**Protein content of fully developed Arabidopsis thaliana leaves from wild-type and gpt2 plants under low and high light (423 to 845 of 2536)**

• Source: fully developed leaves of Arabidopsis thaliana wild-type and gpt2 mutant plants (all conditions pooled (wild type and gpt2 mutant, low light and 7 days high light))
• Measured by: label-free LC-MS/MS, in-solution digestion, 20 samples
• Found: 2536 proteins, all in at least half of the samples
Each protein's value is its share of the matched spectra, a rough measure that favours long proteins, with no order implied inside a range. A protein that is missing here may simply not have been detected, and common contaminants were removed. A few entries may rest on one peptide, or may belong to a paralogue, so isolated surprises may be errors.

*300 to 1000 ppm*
Iron-sulfur cluster assembly SufBD family protein ABCI8, chloroplastic (ABCI8); Acetyl-coenzyme A carboxylase carboxyl transferase subunit beta, chloroplastic (accD); ATP-citrate synthase beta chain protein 1 (ACLB-1); Acetyl-coenzyme A synthetase, chloroplastic/glyoxysomal (ACS); Aspartyl protease AED3 (AED3); ATPase 11, plasma membrane-type (AHA11); Bifunctional aspartokinase/homoserine dehydrogenase 1, chloroplastic (AKHSDH1); Alanine aminotransferase 1, mitochondrial (ALAAT1); Aminoaldehyde dehydrogenase ALDH10A8, chloroplastic (ALDH10A8); Delta-1-pyrroline-5-carboxylate dehydrogenase 12A1, mitochondrial (ALDH12A1); Succinate-semialdehyde dehydrogenase, mitochondrial (ALDH5F1); Thiol protease aleurain (ALEU); Metacaspase-4 (AMC4); Aminopeptidase P2 (APP2); L-ascorbate peroxidase S, chloroplastic/mitochondrial (APXS); Asparagine synthetase [glutamine-hydrolyzing] 2 (ASN2); Alpha-soluble NSF attachment protein 2 (ASNAP2); Aspartate aminotransferase, cytoplasmic isozyme 1 (ASP2); Protein ASPARTIC PROTEASE IN GUARD CELL 1 (ASPG1); RNA-binding (RRM/RBD/RNP motifs) family protein (At1g01080).
Leucine--tRNA ligase, cytoplasmic (At1g09620); semialdehyde dehydrogenase family protein (At1g14810); oxidoreductase NAD-binding domain-containing protein (AT1G15140.1); SOUL heme-binding family protein (AT1G17100.1); Translation initiation factor IF-2, chloroplastic (At1g17220); DPP6 N-terminal domain-like protein (At1g21680); 3-oxoacyl-[acyl-carrier-protein] reductase, chloroplastic (At1g24360); GDSL esterase/lipase At1g29660 (At1g29660); Glycine--tRNA ligase, mitochondrial 1 (At1g29880); disease resistance protein-related / LRR protein-related (At1g33590); AT1G45201.1; leucine-rich repeat family protein (At1g49750); hydrolase, alpha/beta fold family protein (At1g52510); GTP-binding protein-related (AT1G56050.1); Dimethylallyl, adenosine tRNA methylthiotransferase (At1g62780); AT1G66410.1; Probable lactoylglutathione lyase, chloroplastic (At1g67280); phosphoglucomutase, putative / glucose phosphomutase, putative (At1g70820); Probable phosphoribosylformylglycinamidine synthase, chloroplastic/mitochondrial (At1g74260); EP1-like glycoprotein 1 (At1g78820).
PTAC17 (PLASTID TRANSCRIPTIONALLY ACTIVE17) (At1g80480); protease inhibitor/seed storage/lipid transfer protein (LTP) family protein (AT2G10940); Probable N-acetyl-gamma-glutamyl-phosphate reductase, chloroplastic (At2g19940); NADH dehydrogenase [ubiquinone] 1 alpha subcomplex subunit 9, mitochondrial (At2g20360); mannose 6-phosphate reductase (NADPH-dependent), putative (At2g21250); Coatomer subunit alpha-2 (At2g21390); similar to unknown protein (At2g21960); unknown protein (At2g30930); LHB1B1 (Photosystem II light harvesting complex gene 1.4) (AT2G34430.1); Uncharacterized protein At2g34460, chloroplastic (At2g34460); 33 kDa ribonucleoprotein, chloroplast, putative / RNA-binding protein cp33, putative (At2g35410); unknown protein (At2g43945); Thylakoid lumenal 15 kDa protein 1, chloroplastic (At2g44920); elongation factor P (EF-P) family protein (At3g08740); Dihydrolipoyllysine-residue acetyltransferase component 2 of pyruvate dehydrogenase complex, mitochondrial (At3g13930); Thioredoxin M4, chloroplastic (At3g15360); leucine-rich repeat family protein (At3g20820); dienelactone hydrolase family protein (At3g23600); major latex protein-related / MLP-related (At3g26450); similar to unknown (At3g47070).
pyruvate kinase, putative (At3g52990); universal stress protein (USP) family protein (AT3G53990.1); Phenylalanine--tRNA ligase, chloroplastic/mitochondrial (At3g58140); Proline--tRNA ligase, cytoplasmic (At3g62120); Thylakoid lumenal 19 kDa protein, chloroplastic (At3g63540); Thylakoid lumenal 16.5 kDa protein, chloroplastic (At4g02530); Uncharacterized oxidoreductase At4g09670 (At4g09670); NAD(P)-binding Rossmann-fold superfamily protein (At4g18810); FAM10 family protein At4g22670 (At4g22670); CYP706A1 (cytochrome P450, family 706, subfamily A, polypeptide 1) (At4g22690); Argininosuccinate synthase, chloroplastic (At4g24830); serine carboxypeptidase S28 family protein (At4g36195); aminoacylase, putative / N-acyl-L-amino-acid amidohydrolase, putative (At4g38220); Haloacid dehalogenase-like hydrolase domain-containing protein At4g39970 (At4g39970); unknown protein (At5g02160); Coatomer subunit delta (At5g05010); Tropinone reductase homolog At5g06060 (At5g06060); 2-Cys peroxiredoxin BAS1-like, chloroplastic (At5g06290); Succinate--CoA ligase [ADP-forming] subunit alpha-1, mitochondrial (At5g08300); NADH dehydrogenase [ubiquinone] flavoprotein 1, mitochondrial (At5g08530).
RNA helicase (At5g11200); Selenoprotein O (At5g13030); transaldolase, putative (AT5G13420.1); ATP synthase subunit O, mitochondrial (At5g13450); SET domain-containing protein (AT5G14260); heavy-metal-associated domain-containing protein (At5g14910); ENH1 (ENHANCER OF SOS3-1) (AT5G17170.1); auxin/aluminum-responsive protein, putative (At5g19140); TUA3 (tubulin alpha-3) (AT5G19770.1); Beta-D-glucan exohydrolase-like protein (At5g20950); LOCATED IN: mitochondrion, chloroplast thylakoid membrane, chloroplast, plastid, chloroplast envelope (At5g23890); Serine--tRNA ligase, cytoplasmic (At5g27470); GDP-mannose 3,5-epimerase (At5g28840); Adenylate kinase 5, chloroplastic (At5g35170); acid phosphatase class B family protein (AT5G44020.1); CbbY protein-related (At5g45170); Dihydrolipoyllysine-residue succinyltransferase component of 2-oxoglutarate dehydrogenase complex 1, mitochondrial (At5g55070); aldose 1-epimerase family protein (AT5G66530); ATP synthase subunit gamma, mitochondrial (ATPC); Glycerol-3-phosphate acyltransferase, chloroplastic (ATS1).
UDP-D-apiose/UDP-D-xylose synthase 2 (AXS2); Beta-amylase 2, chloroplastic (BAM2); Acid beta-fructofuranosidase 4, vacuolar (BFRUCT4); Beta-glucosidase 44 (BGLU44); Brefeldin A-inhibited guanine nucleotide-exchange protein 5 (BIG5); Mitochondrial carnitine/acylcarnitine carrier-like protein (BOU); Protein BTR1 (BTR1); Cinnamyl alcohol dehydrogenase 7 (CAD7); Probable cinnamyl alcohol dehydrogenase 9 (CAD9); NADH--cytochrome b5 reductase 1 (CBR1); CBS domain-containing protein CBSX2, chloroplastic (CBSX2); CBS domain-containing protein CBSX3, mitochondrial (CBSX3); Probable carotenoid cleavage dioxygenase 4, chloroplastic (CCD4); Copper transport protein CCH (CCH); T-complex protein 1 subunit alpha (CCT1); T-complex protein 1 subunit theta (CCT8); Thioredoxin-like protein CDSP32, chloroplastic (CDSP32); Magnesium-chelatase subunit ChlH, chloroplastic (CHLH); COP1-interactive protein 1 (CIP1); Chlorophyllase-1 (CLH1).
Chloroplastic ATP-dependent Clp protease proteolytic subunit 1 (clpP1); ATP-dependent Clp protease proteolytic subunit 3, chloroplastic (CLPP3); ATP-dependent Clp protease proteolytic subunit 4, chloroplastic (CLPP4); ATP-dependent Clp protease proteolytic subunit 5, chloroplastic (CLPP5); ATP-dependent Clp protease proteolytic subunit-related protein 1, chloroplastic (CLPR1); ATP-dependent Clp protease proteolytic subunit-related protein 2, chloroplastic (CLPR2); ATP-dependent Clp protease proteolytic subunit-related protein 3, chloroplastic (CLPR3); ATP-dependent Clp protease proteolytic subunit-related protein 4, chloroplastic (CLPR4); Probable calcium-binding protein CML13 (CML13); Calvin cycle protein CP12-1, chloroplastic (CP12-1); Calvin cycle protein CP12-2, chloroplastic (CP12-2); 10 kDa chaperonin 2, chloroplastic (CPN10-2); Magnesium-protoporphyrin IX monomethyl ester [oxidative] cyclase, chloroplastic (CRD1); Calreticulin-1 (CRT1); Superoxide dismutase [Cu-Zn] 2, chloroplastic (CSD2); Protein CURVATURE THYLAKOID 1B, chloroplastic (CURT1B); Peptidyl-prolyl cis-trans isomerase CYP18-3 (CYP18-3); Cytochrome P450 83A1 (CYP83A1); Carotene epsilon-monooxygenase, chloroplastic (CYP97C1); Cytochrome B5 isoform D (CYTB5-D).
Remorin (DBP); Dihydroxy-acid dehydratase, chloroplastic (DHAD); 3-dehydroquinate synthase, chloroplastic (DHQS); Phospho-2-dehydro-3-deoxyheptonate aldolase 2, chloroplastic (DHS2); 4-alpha-glucanotransferase DPE1, chloroplastic/amyloplastic (DPE1); Dynamin-2B (DRP2B); Plastocyanin major isoform, chloroplastic (DRT112); Phosphoglucan phosphatase DSP4, chloroplastic (DSP4); 1-deoxy-D-xylulose 5-phosphate reductoisomerase, chloroplastic (DXR); ERBB-3 BINDING PROTEIN 1 (EBP1); Eukaryotic translation initiation factor 5A-2 (ELF5A-2); Chorismate synthase, chloroplastic (EMB1144); NADH dehydrogenase [ubiquinone] iron-sulfur protein 1, mitochondrial (EMB1467); Bifunctional 3-dehydroquinate dehydratase/shikimate dehydrogenase, chloroplastic (EMB3004); Dehydrin ERD10 (ERD10); Dehydrin ERD14 (ERD14); Protein EARLY-RESPONSIVE TO DEHYDRATION 7, chloroplastic (ERD7); Fructose-bisphosphate aldolase 3, chloroplastic (FBA3); Fructose-bisphosphate aldolase 6, cytosolic (FBA6); Peptidyl-prolyl cis-trans isomerase FKBP16-3, chloroplastic (FKBP16-3).
Peptidyl-prolyl cis-trans isomerase FKBP16-4, chloroplastic (FKBP16-4); Fasciclin-like arabinogalactan protein 2 (FLA2); Fasciclin-like arabinogalactan protein 8 (FLA8); Fasciclin-like arabinogalactan protein 9 (FLA9); Bifunctional protein FolD 2 (FOLD2); Superoxide dismutase [Fe] 1, chloroplastic (FSD1); ATP-dependent zinc metalloprotease FTSH 8, chloroplastic (FTSH8); Cell division protein FtsZ homolog 2-1, chloroplastic (FTSZ2-1); Fumarate hydratase 1, mitochondrial (FUM1); Fumarate hydratase 2 (FUM2); Gamma carbonic anhydrase 2, mitochondrial (GAMMACA2); Glutamyl-tRNA(Gln) amidotransferase subunit A, chloroplastic/mitochondrial (GATA); Glycine cleavage system H protein 3, mitochondrial (GDH3); Guanosine nucleotide diphosphate dissociation inhibitor 1 (GDI1); Glycerophosphodiester phosphodiesterase GDPDL1 (GDPDL1); Glycerophosphodiester phosphodiesterase GDPDL3 (GDPDL3); Gamma-glutamyl peptidase 1 (GGP1); Nitrogen regulatory protein P-II homolog (GLB1); Glutamate synthase 1 [NADH], chloroplastic (GLT1); Glyoxylate/succinic semialdehyde reductase 2, chloroplastic (GLYR2).
Probable phospholipid hydroperoxide glutathione peroxidase 6, mitochondrial (GPX6); 14-3-3-like protein GF14 omega (GRF2); 14-3-3-like protein G-BOX factor 14 lambda (GRF6); Glutaredoxin-C2 (GRXC2); Monothiol glutaredoxin-S12, chloroplastic (GRXS12); Bifunctional monothiol glutaredoxin-S16, chloroplastic (GRXS16); Glutamate--cysteine ligase, chloroplastic (GSH1); Glutathione synthetase, chloroplastic (GSH2); Probable 2-oxoacid dependent dioxygenase (GSL-OH); Glutathione S-transferase F10 (GSTF10); Glutathione S-transferase L3 (GSTL3); Glutathione S-transferase U5 (GSTU5); Protein HIGH CHLOROPHYLL FLUORESCENCE PHENOTYPE 173, chloroplastic (HCF173); Protein HHL1, chloroplastic (HHL1); Imidazole glycerol phosphate synthase hisHF, chloroplastic (HISN4); Glyoxylate/hydroxypyruvate reductase A HPR2 (HPR2); Heat shock 70 kDa protein 9, mitochondrial (HSP70-9); Hexokinase-1 (HXK1); Pyruvate dehydrogenase E1 component subunit alpha-2, mitochondrial (IAR4); Aspartate--tRNA ligase 2, cytoplasmic (IBI1).
3-isopropylmalate dehydrogenase 3, chloroplastic (IMDH3); Phosphatase IMPL1, chloroplastic (IMPL1); Inositol-3-phosphate synthase isozyme 1 (IPS1); Jacalin-related lectin 23 (JAL23); 3-oxoacyl-[acyl-carrier-protein] synthase I, chloroplastic (KAS1); Kinesin-like protein KIN-14A (KIN14A); Long chain acyl-CoA synthetase 4 (LACS4); Long chain acyl-CoA synthetase 9, chloroplastic (LACS9); Leucine aminopeptidase 2, chloroplastic (LAP2); Lectin-like protein LEC (LEC); Chlorophyll a-b binding protein CP29.1, chloroplastic (LHCB4.1); Chlorophyll a-b binding protein CP29.3, chloroplastic (LHCB4.3); Non-specific lipid-transfer protein 1 (LTP1); Diaminopimelate decarboxylase 2, chloroplastic (LYSA2); S-adenosylmethionine synthase 3 (METK3); Methionine S-methyltransferase (MMT1); Enoyl-[acyl-carrier-protein] reductase [NADH], chloroplastic (MOD1); Probable steroid-binding protein 3 (MP3); 5-methyltetrahydropteroyltriglutamate--homocysteine methyltransferase 2 (MS2); Peptide methionine sulfoxide reductase A4, chloroplastic (MSR4).
N-terminal acetyltransferase A complex auxiliary subunit NAA15 (NAA15); NAD-dependent malic enzyme 1, mitochondrial (NAD-ME1); NAD-dependent malic enzyme 2, mitochondrial (NAD-ME2); Sodium/calcium exchanger NCL (NCL); NAD(P)H-quinone oxidoreductase subunit 5, chloroplastic (ndhF); NAD(P)H-quinone oxidoreductase subunit S, chloroplastic (ndhS); Nucleoside diphosphate kinase II, chloroplastic (NDPK2); Nucleoside diphosphate kinase III, chloroplastic/mitochondrial (NDPK3); Phosphoethanolamine N-methyltransferase 3 (NMT3); Bifunctional dTDP-4-dehydrorhamnose 3,5-epimerase/dTDP-4-dehydrorhamnose reductase (NRS/ER); NADPH-dependent thioredoxin reductase 3 (NTRC); Nudix hydrolase 3 (NUDT3); Light-harvesting complex-like protein OHP2, chloroplastic (OHP2); Dolichyl-diphosphooligosaccharide--protein glycosyltransferase 48 kDa subunit (OST48); Proline--tRNA ligase, chloroplastic/mitochondrial (OVA6); Co-chaperone protein p23-1 (P23-1); Polyadenylate-binding protein 2 (PAB2); Polyadenylate-binding protein 8 (PAB8); Proteasome subunit alpha type-5-B (PAE2); Proteasome subunit alpha type-1-B (PAF2).
Probable plastid-lipid-associated protein 12, chloroplastic (PAP12); Probable plastid-lipid-associated protein 13, chloroplastic (PAP13); Probable plastid-lipid-associated protein 2, chloroplastic (PAP2); Probable plastid-lipid-associated protein 4, chloroplastic (PAP4); Probable plastid-lipid-associated protein 8, chloroplastic (PAP8); Patellin-2 (PATL2); Proteasome subunit beta type-6 (PBA1); Proteasome subunit beta type-5-A (PBE1); Proteasome subunit beta type-4 (PBG1); Protein disulfide isomerase-like 1-2 (PDIL1-2); Protein disulfide isomerase-like 1-4 (PDIL1-4); Protein disulfide-isomerase like 2-1 (PDIL2-1); 15-cis-phytoene desaturase, chloroplastic/chromoplastic (PDS); Pyridoxal 5'-phosphate synthase subunit PDX1.3 (PDX13); Peroxidase 34 (PER34); Cytochrome b6 (petB); Cytochrome b6-f complex subunit 4 (petD); Plastocyanin minor isoform, chloroplastic (PETE); Pyrophosphate--fructose 6-phosphate 1-phosphotransferase subunit alpha 1 (PFP-ALPHA1); 6-phosphogluconate dehydrogenase, decarboxylating 2 (PGD2).
Probable 2,3-bisphosphoglycerate-independent phosphoglycerate mutase 2 (PGM2); PGR5-like protein 1A, chloroplastic (PGRL1A); Phototropin-2 (PHOT2); Aquaporin PIP1-2 (PIP1-2); Aquaporin PIP2-7 (PIP2-7); PLAT domain-containing protein 1 (PLAT1); Phosphomannomutase (PMM); Polyribonucleotide nucleotidyltransferase 1, chloroplastic (PNP1); Photosynthetic NDH subunit of subcomplex B 1, chloroplastic (PNSB1); Photosynthetic NDH subunit of lumenal location 1, chloroplastic (PNSL1); Photosynthetic NDH subunit of lumenal location 3, chloroplastic (PNSL3); Gamma-aminobutyrate transaminase POP2, mitochondrial (POP2); Phosphoenolpyruvate carboxylase 1 (PPC1); Probable protein phosphatase 2C 20 (PPC3-1.2); PsbP domain-containing protein 1, chloroplastic (PPD1); PsbP domain-containing protein 4, chloroplastic (PPD4); PsbP domain-containing protein 6, chloroplastic (PPD6); Protoporphyrinogen oxidase 1, chloroplastic (PPOX1); Profilin-2 (PRF2); Peroxiredoxin-2B (PRXIIB).
Peroxiredoxin-2F, mitochondrial (PRXIIF); Phosphoserine aminotransferase 1, chloroplastic (PSAT1); Cytochrome b559 subunit alpha (psbE); Photosystem II reaction center protein H (psbH); Photosystem II reaction center protein L (psbL); Photosystem II 5 kDa protein, chloroplastic (PSBT); Cytochrome b-c1 complex subunit 7-1, mitochondrial (QCR7-1); Ras-related protein RABB1c (RABB1C); Ras-related protein RABE1c (RABE1C); GTP-binding nuclear protein Ran-1 (RAN1); Ran-binding protein 1 homolog a (RANBP1A); Glycine-rich RNA-binding protein 8 (RBG8); Red chlorophyll catabolite reductase, chloroplastic (RCCR); BURP domain protein RD22 (RD22); Protein REDUCED CHLOROPLAST COVERAGE 1 (REC1); Protein RETICULATA-RELATED 4, chloroplastic (RER4); UDP-arabinopyranose mutase 2 (RGP2); DEAD-box ATP-dependent RNA helicase 3, chloroplastic (RH3); Trifunctional UDP-glucose 4,6-dehydratase/UDP-4-keto-6-deoxy-D-glucose 3,5-epimerase/UDP-4-keto-L-rhamnose-reductase RHM1 (RHM1); Reactive Intermediate Deaminase A, chloroplastic (RIDA).
Large ribosomal subunit protein uL10c (RPL10); Large ribosomal subunit protein uL16z (RPL10A); Large ribosomal subunit protein uL1z (RPL10AA); Large ribosomal subunit protein uL5z (RPL11A/RPL11B); Large ribosomal subunit protein bL12cz (RPL12A/RPL12C); Large ribosomal subunit protein uL13y (RPL13AB); Large ribosomal subunit protein eL13z (RPL13B); Large ribosomal subunit protein eL14y (RPL14B); Large ribosomal subunit protein eL15z (RPL15A); Large ribosomal subunit protein uL22z (RPL17A); Large ribosomal subunit protein eL18x (RPL18C); Large ribosomal subunit protein eL19x (RPL19A); Large ribosomal subunit protein eL21x/eL21w (RPL21E); Large ribosomal subunit protein eL22z (RPL22B); Large ribosomal subunit protein uL23y (RPL23AB); Large ribosomal subunit protein uL24c (RPL24); Large ribosomal subunit protein uL24z (RPL26A); Large ribosomal subunit protein uL15x (RPL27AC); Large ribosomal subunit protein eL27x (RPL27C); Large ribosomal subunit protein eL28z (RPL28A).
Large ribosomal subunit protein uL29c (RPL29); Large ribosomal subunit protein bL31c (RPL31); Large ribosomal subunit protein eL43y (RPL37AC); Large ribosomal subunit protein eL6x (RPL6C); Large ribosomal subunit protein uL30y (RPL7B); 26S proteasome non-ATPase regulatory subunit 2 homolog A (RPN1A); Dolichyl-diphosphooligosaccharide--protein glycosyltransferase subunit 2 (RPN2); 26S proteasome non-ATPase regulatory subunit 1 homolog A (RPN2A); 26S proteasome non-ATPase regulatory subunit 3 homolog A (RPN3A); Large ribosomal subunit protein uL10y (RPP0B); Large ribosomal subunit protein P2z (RPP2A); Small ribosomal subunit protein uS11c (rps11); Small ribosomal subunit protein uS17z (RPS11A); Small ribosomal subunit protein uS15z (RPS13A/RPS13B); Small ribosomal subunit protein uS15c (rps15); Small ribosomal subunit protein uS19u (RPS15A); Small ribosomal subunit protein bS16cy (RPS16-1); Small ribosomal subunit protein uS9z (RPS16A); Small ribosomal subunit protein uS17c (RPS17); Small ribosomal subunit protein eS17z (RPS17A/RPS17B/RPS17D).
Small ribosomal subunit protein bS18c (rps18); Small ribosomal subunit protein eS19z (RPS19A); Small ribosomal subunit protein bS20c (RPS20); Small ribosomal subunit protein eS24z (RPS24A); Small ribosomal subunit protein eS25y (RPS25B); Small ribosomal subunit protein eS25w (RPS25E); Small ribosomal subunit protein eS27z (RPS27A/RPS27B); Small ribosomal subunit protein uS4c (rps4); Small ribosomal subunit protein uS7z (RPS5A); Small ribosomal subunit protein eS6z (RPS6A); Small ribosomal subunit protein uS7cz/uS7cy (rps7-A); Small ribosomal subunit protein uS9c (RPS9); Small ribosomal subunit protein uS4z (RPS9B); 26S proteasome regulatory subunit 4 homolog B (RPT2B); 26S proteasome regulatory subunit 6A homolog A (RPT5A); 26S proteasome regulatory subunit 8 homolog A (RPT6A); Adenosylhomocysteinase 2 (SAHH2); Small COPII coat GTPase SAR1A (SAR1A); 1,4-alpha-glucan-branching enzyme 2-1, chloroplastic/amyloplastic (SBE2.1); 1,4-alpha-glucan-branching enzyme 2-2, chloroplastic/amyloplastic (SBE2.2).
Selenium-binding protein 2 (SBP2); Subtilisin-like protease SBT1.7 (SBT1.7); Sorbitol dehydrogenase (SDH); Succinate dehydrogenase [ubiquinone] flavoprotein subunit 1, mitochondrial (SDH1-1); Succinate dehydrogenase subunit 5, mitochondrial (SDH5); S-formylglutathione hydrolase (SFGH); Galactolipid galactosyltransferase SFR2, chloroplastic (SFR2); Serine hydroxymethyltransferase 3, chloroplastic (SHM3); Monocopper oxidase-like protein SKU5 (SKU5); Sulfite oxidase (SOX); Probable sucrose-phosphatase 2 (SPP2); Sucrose-phosphate synthase 1 (SPS1); Starch synthase 1, chloroplastic/amyloplastic (SS1); Thiosulfate/3-mercaptopyruvate sulfurtransferase 1, mitochondrial (STR1); SufE-like protein 1, chloroplastic/mitochondrial (SUFE1); Sucrose synthase 1 (SUS1); Putative elongation factor TypA-like SVR3, chloroplastic (SVR3); Synaptotagmin-1 (SYT1); Translationally-controlled tumor protein 1 (TCTP1); Protein THYLAKOID FORMATION 1, chloroplastic (THF1).
Phosphomethylpyrimidine synthase, chloroplastic (THIC); Threonine--tRNA ligase, mitochondrial 1 (THRRS); Protein TIC 40, chloroplastic (TIC40); Temperature-induced lipocalin-1 (TIL); Triose phosphate/phosphate translocator TPT, chloroplastic (TPT); Thioredoxin H5 (TRX5); Tryptophan synthase beta chain 1, chloroplastic (TSB1); Ribonuclease TUDOR 2 (TSN2); Tubulin beta-8 chain (TUBB8); Ubiquitin-activating enzyme E1 1 (UBA1); UTP--glucose-1-phosphate uridylyltransferase 1 (UGP1); Stress-response A/B barrel domain-containing protein UP3 (UP3); Mitochondrial outer membrane protein porin 1 (VDAC1); Violaxanthin de-epoxidase, chloroplastic (VDE1); V-type proton ATPase subunit c2 (VHA-c2/VHA-c4); V-type proton ATPase subunit d1 (VHA-d1); V-type proton ATPase subunit H (VHA-H); Villin-2 (VLN2); Probable xyloglucan endotransglucosylase/hydrolase protein 7 (XTH7); Alpha-xylosidase 1 (XYL1).
Obg-like ATPase 1 (YchF1); Zeaxanthin epoxidase, chloroplastic (ZEP).

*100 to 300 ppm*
Protein ACTIVITY OF BC1 COMPLEX KINASE 1, chloroplastic (ABC1K1); Calcium-transporting ATPase 8, plasma membrane-type (ACA8); short-chain dehydrogenase/reductase (SDR) family protein (At1g01800); LHB1B2 (Photosystem II light harvesting complex gene 1.5) (AT2G34420.1); Uncharacterized protein At3g08030 (At3g08030); aspartyl protease family protein (At3g54400); T-complex protein 1 subunit eta (CCT7); 10 kDa chaperonin, mitochondrial (CPN10); Phragmoplastin DRP1A (DRP1A); Peptidyl-prolyl cis-trans isomerase FKBP19, chloroplastic (FKBP19); Cell division protein FtsZ homolog 1, chloroplastic (FTSZ1); Glutamate-1-semialdehyde 2,1-aminomutase 1, chloroplastic (GSA1); 3-ketoacyl-CoA thiolase 5, peroxisomal (KAT5); Glutamate--tRNA ligase, chloroplastic/mitochondrial (OVA3); Proteasome subunit beta type-1 (PBF1); Large ribosomal subunit protein bL21c (RPL21); Small ribosomal subunit protein uS8c (rps8); Protein transport protein SEC31 homolog B (SEC31B).
Tubulin beta-4 chain (TUBB4); Ultraviolet-B receptor UVR8 (UVR8); Inositol-phosphate phosphatase (VTC4).